# Homo sapiens SLC51A (Organic solute transporter subunit alpha)

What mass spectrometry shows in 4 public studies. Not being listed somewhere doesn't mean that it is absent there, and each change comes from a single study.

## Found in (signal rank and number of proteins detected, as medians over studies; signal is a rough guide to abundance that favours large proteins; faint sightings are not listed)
intestinal organoid monolayers (Homo sapiens with microbial community) — rank 1800 of 6300 (1 study)
jejunal enterocytes — rank 2300 of 6200 (1 study)
jejunal mucosa — rank 3300 of 6400 (1 study)
colon organoids — rank 4300 of 6800 (1 study)

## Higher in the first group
human jejunal enteroids derived from adult stem cells | basal-out suspension culture vs Matrigel culture, both in differentiation medium for 6 days | quantified only in Basal-out enteroids (n=4)
human jejunal enteroids derived from adult stem cells | apical-out suspension culture vs Matrigel culture, both in differentiation medium for 6 days | quantified only in Apical-out enteroids (n=4)
human NCI-H1944 lung adenocarcinoma cells | IFN-γ (48 h) vs no IFN-γ, both with negative control siRNA | 1.4× (n=3)
human NCI-H1944 lung adenocarcinoma cells | IFN-γ (24 h) vs no IFN-γ, both with PTP4A1 siRNA | 1.3× (n=3)
human NCI-H1944 lung adenocarcinoma cells | IFN-γ (48 h) vs no IFN-γ, both with PTP4A1 siRNA | 1.3× (n=3)